Title: COX4I2 – Uncharacterized protein in Cavia porcellus [H0VGE1]

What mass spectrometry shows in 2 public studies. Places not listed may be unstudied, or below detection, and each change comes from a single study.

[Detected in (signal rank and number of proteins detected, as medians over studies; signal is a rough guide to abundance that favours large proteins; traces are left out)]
- retina — #1700 of 6600 (1 study)
- choroid — #4200 of 6700 (1 study)

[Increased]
- left ventricle free wall of guinea pig hearts; aortic constriction plus isoproterenol heart failure vs sham control: 1.5x (n=4)